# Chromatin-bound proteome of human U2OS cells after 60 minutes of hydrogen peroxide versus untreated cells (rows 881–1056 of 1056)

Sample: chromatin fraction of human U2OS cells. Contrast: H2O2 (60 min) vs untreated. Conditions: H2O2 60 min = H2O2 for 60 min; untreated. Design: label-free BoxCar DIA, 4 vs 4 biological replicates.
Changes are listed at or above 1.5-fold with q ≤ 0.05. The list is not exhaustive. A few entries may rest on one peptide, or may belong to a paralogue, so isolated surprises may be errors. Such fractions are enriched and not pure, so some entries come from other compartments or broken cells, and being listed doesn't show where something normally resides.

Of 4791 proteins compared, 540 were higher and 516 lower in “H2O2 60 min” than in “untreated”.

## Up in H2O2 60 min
PELP1 [Q8IZL8]: 1.6x, 4/4 agree
RTN4 [Q9NQC3]: 1.6x, 4/4 agree
DR1 [Q01658]: 1.6x, 4/4 agree
HMOX1 [P09601]: 1.6x, 4/4 agree
SRI [P30626]: 1.6x, 4/4 agree
DKC1 [O60832]: 1.6x, 4/4 agree
ZNF280C [Q8ND82]: 1.6x, 4/4 agree
LGALS8 [O00214]: 1.6x, 4/4 agree
RIOX1 [Q9H6W3]: 1.6x, 4/4 agree
MCCC2 [Q9HCC0]: 1.6x, 4/4 agree
ARHGEF12 [Q9NZN5]: 1.6x, 4/4 agree
TERF2IP [Q9NYB0]: 1.6x, 4/4 agree
WDR12 [Q9GZL7]: 1.6x, 4/4 agree
SUCLG1 [P53597]: 1.6x, 4/4 agree
FBXO28 [Q9NVF7]: 1.6x, 4/4 agree
PSMB6 [P28072]: 1.6x, 4/4 agree
WDR36 [Q8NI36]: 1.6x, 4/4 agree
CALD1 [Q05682]: 1.6x, 4/4 agree
SP110 [Q9HB58]: 1.6x, 4/4 agree
KMT5C [Q86Y97]: 1.6x, 4/4 agree
SNRPD2 [P62316]: 1.6x, 4/4 agree
CAP1 [Q01518]: 1.6x, 4/4 agree
TRIM38 [O00635]: 1.6x, 4/4 agree
MCAM [P43121]: 1.6x, 4/4 agree
TRIP6 [Q15654]: 1.6x, 4/4 agree
SNRPE [P62304]: 1.6x, 4/4 agree
HSD17B10 [Q99714]: 1.6x, 4/4 agree
TK1 [P04183]: 1.6x, 4/4 agree
GAPDH [P04406]: 1.6x, 4/4 agree
PSMB7 [Q99436]: 1.6x, 4/4 agree
HMGA1 [P17096]: 1.6x, 4/4 agree
NOP9 [Q86U38]: 1.6x, 4/4 agree
LDHB [P07195]: 1.6x, 4/4 agree
DNMT3B/DNMT3A [Q9UBC3]: 1.6x, 4/4 agree
NOP58 [Q9Y2X3]: 1.6x, 4/4 agree
NSUN5 [Q96P11]: 1.6x, 4/4 agree
ANXA5 [P08758]: 1.6x, 4/4 agree
SRSF1 [Q07955]: 1.6x, 4/4 agree
THY1 [P04216]: 1.6x, 4/4 agree
MYO3B [Q8WXR4]: 1.6x, 4/4 agree
MAPRE1 [Q15691]: 1.6x, 4/4 agree
MRM1 [Q6IN84]: 1.6x, 4/4 agree
ACTB/ACTG1/ACTA1 [P60709]: 1.6x, 4/4 agree
XRCC4 [Q13426]: 1.6x, 4/4 agree
TRPV4 [Q9HBA0]: 1.6x, 4/4 agree
DNPEP [Q9ULA0]: 1.6x, 4/4 agree
DERA [Q9Y315]: 1.6x, 4/4 agree
CENPB [P07199]: 1.6x, 4/4 agree
PPM1D [O15297]: 1.6x, 4/4 agree
RCC1 [P18754]: 1.6x, 4/4 agree
HSPA8 [P11142]: 1.6x, 4/4 agree
RCC2 [Q9P258]: 1.6x, 4/4 agree
LZTS3 [O60299]: 1.6x, 4/4 agree
SMNDC1 [O75940]: 1.6x, 4/4 agree
GTPBP4 [Q9BZE4]: 1.6x, 4/4 agree
EBNA1BP2 [Q99848]: 1.6x, 4/4 agree
KRT18 [P05783]: 1.6x, 4/4 agree
PRKAA1 [Q13131]: 1.6x, 4/4 agree
FAM120A [Q9NZB2]: 1.6x, 4/4 agree
AFAP1/AFAP1L1 [Q8N556]: 1.6x, 4/4 agree
CCNY [Q8ND76]: 1.6x, 4/4 agree
RRP9 [O43818]: 1.6x, 4/4 agree
TRIM49C [P0CI26]: 1.6x, 4/4 agree
HAGH [Q16775]: 1.6x, 4/4 agree
SVIL [O95425]: 1.6x, 4/4 agree
CAPZA2/CAPZA1 [P47755]: 1.6x, 4/4 agree
HADH [Q16836]: 1.6x, 4/4 agree
H2AZ1/H2AZ2 [P0C0S5]: 1.6x, 4/4 agree
SNRPGP15/SNRPG [A8MWD9]: 1.6x, 4/4 agree
NUDT16L1 [Q9BRJ7]: 1.6x, 4/4 agree
YWHAE [P62258]: 1.6x, 4/4 agree
KIF2C [Q99661]: 1.6x, 4/4 agree
CENPN [Q96H22]: 1.6x, 4/4 agree
CDC42 [P60953]: 1.6x, 4/4 agree
ELAC2 [Q9BQ52]: 1.6x, 4/4 agree
TAF9B [Q9HBM6]: 1.5x, 4/4 agree
OXCT1 [P55809]: 1.5x, 4/4 agree
FIS1 [Q9Y3D6]: 1.5x, 4/4 agree
TEF [Q10587]: 1.5x, 4/4 agree
STXBP2 [Q15833]: 1.5x, 4/4 agree
NOP56 [O00567]: 1.5x, 4/4 agree
HNRNPUL1 [Q9BUJ2]: 1.5x, 4/4 agree
H2AC4/H2AC11/H2AC7/… [P04908]: 1.5x, 4/4 agree
MAP1LC3B2/MAP1LC3B [A6NCE7]: 1.5x, 4/4 agree
NXT1 [Q9UKK6]: 1.5x, 4/4 agree
INTS4 [Q96HW7]: 1.5x, 4/4 agree
HSPBP1 [Q9NZL4]: 1.5x, 4/4 agree
PHIP [Q8WWQ0]: 1.5x, 4/4 agree
ALYREF [Q86V81]: 1.5x, 4/4 agree
KRR1 [Q13601]: 1.5x, 4/4 agree
SRP54 [P61011]: 1.5x, 4/4 agree
WDR3 [Q9UNX4]: 1.5x, 4/4 agree
ABHD10 [Q9NUJ1]: 1.5x, 4/4 agree
MARK2 [Q7KZI7]: 1.5x, 4/4 agree
CCNB1 [P14635]: 1.5x, 4/4 agree
ERAL1 [O75616]: 1.5x, 4/4 agree
TBC1D24 [Q9ULP9]: 1.5x, 4/4 agree
HYOU1 [Q9Y4L1]: 1.5x, 4/4 agree
NOP2 [P46087]: 1.5x, 4/4 agree
POLR2H [P52434]: 1.5x, 4/4 agree
SF3A2 [Q15428]: 1.5x, 4/4 agree
NMNAT1 [Q9HAN9]: 1.5x, 4/4 agree
RBM19 [Q9Y4C8]: 1.5x, 4/4 agree
HLTF [Q14527]: 1.5x, 4/4 agree
HMCES [Q96FZ2]: 1.5x, 4/4 agree
FLOT1 [O75955]: 1.5x, 4/4 agree
CRKL [P46109]: 1.5x, 4/4 agree
PSMA7 [O14818]: 1.5x, 4/4 agree
NIP7 [Q9Y221]: 1.5x, 4/4 agree
RBM42 [Q9BTD8]: 1.5x, 4/4 agree
DDX10 [Q13206]: 1.5x, 4/4 agree
UQCC1 [Q9NVA1]: 1.5x, 4/4 agree
USF2 [Q15853]: 1.5x, 4/4 agree
COIL [P38432]: 1.5x, 4/4 agree
BIRC5 [O15392]: 1.5x, 4/4 agree
ITGB1 [P05556]: 1.5x, 4/4 agree
DIMT1 [Q9UNQ2]: 1.5x, 4/4 agree
ARF5 [P84085]: 1.5x, 4/4 agree
SARNP [P82979]: 1.5x, 4/4 agree
TENT4B [Q8NDF8]: 1.5x, 4/4 agree
BOP1 [Q14137]: 1.5x, 4/4 agree
PPP2R5C/PPP2R5D [Q13362]: 1.5x, 4/4 agree
RAMAC [Q9BTL3]: 1.5x, 4/4 agree
WDR77 [Q9BQA1]: 1.5x, 4/4 agree
GINS2 [Q9Y248]: 1.5x, 4/4 agree
SLC8A3 [P57103]: 1.5x, 2/2 agree
PSMD14 [O00487]: 1.5x, 4/4 agree
PDS5B [Q9NTI5]: 1.5x, 4/4 agree
DNAJB5 [O75953]: 1.5x, 4/4 agree

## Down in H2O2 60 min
CBX2 [Q14781]: 1.5x, 4/4 agree
SETD1A [O15047]: 1.5x, 4/4 agree
KIF18B [Q86Y91]: 1.5x, 4/4 agree
NUMB [P49757]: 1.5x, 4/4 agree
TMEM11 [P17152]: 1.5x, 4/4 agree
MORC2 [Q9Y6X9]: 1.5x, 4/4 agree
EIF3I [Q13347]: 1.5x, 4/4 agree
DYNC1I2 [Q13409]: 1.5x, 4/4 agree
GSTO1 [P78417]: 1.5x, 4/4 agree
MRPL37 [Q9BZE1]: 1.5x, 4/4 agree
FN1 [P02751]: 1.5x, 4/4 agree
GPATCH1 [Q9BRR8]: 1.5x, 4/4 agree
MCL1 [Q07820]: 1.5x, 4/4 agree
TMEM106B [Q9NUM4]: 1.5x, 4/4 agree
KMT2E/SETD5 [Q8IZD2]: 1.5x, 4/4 agree
TAF1C [Q15572]: 1.5x, 4/4 agree
TRMT1L [Q7Z2T5]: 1.5x, 4/4 agree
PPIL3 [Q9H2H8]: 1.5x, 4/4 agree
RPS3 [P23396]: 1.5x, 4/4 agree
TAF6L [Q9Y6J9]: 1.5x, 4/4 agree
NDUFB11 [Q9NX14]: 1.5x, 4/4 agree
DUSP15 [Q9H1R2]: 1.5x, 4/4 agree
DHX16 [O60231]: 1.5x, 4/4 agree
STK4/STK3 [Q13043]: 1.5x, 4/4 agree
EXOC3 [O60645]: 1.5x, 4/4 agree
NECAP2 [Q9NVZ3]: 1.5x, 4/4 agree
PIK3C2A [O00443]: 1.5x, 4/4 agree
PIK3C3 [Q8NEB9]: 1.5x, 4/4 agree
TMED9 [Q9BVK6]: 1.5x, 4/4 agree
EDIL3 [O43854]: 1.5x, 4/4 agree
OSBPL8 [Q9BZF1]: 1.5x, 4/4 agree
ZNF598 [Q86UK7]: 1.5x, 4/4 agree
RDH14 [Q9HBH5]: 1.5x, 4/4 agree
CLUH [O75153]: 1.5x, 4/4 agree
WDR83 [Q9BRX9]: 1.5x, 4/4 agree
CHD7 [Q9P2D1]: 1.5x, 4/4 agree
ERC1 [Q8IUD2]: 1.5x, 4/4 agree
CYFIP2 [Q96F07]: 1.5x, 4/4 agree
SEPTIN8 [Q92599]: 1.5x, 4/4 agree
ASPH [Q12797]: 1.5x, 4/4 agree
MED13 [Q9UHV7]: 1.5x, 4/4 agree
PACSIN2 [Q9UNF0]: 1.5x, 4/4 agree
PREB [Q9HCU5]: 1.5x, 4/4 agree
ZZZ3 [Q8IYH5]: 1.5x, 4/4 agree
YTHDF1 [Q9BYJ9]: 1.5x, 4/4 agree
NDUFB10 [O96000]: 1.5x, 4/4 agree
GIT1 [Q9Y2X7]: 1.5x, 4/4 agree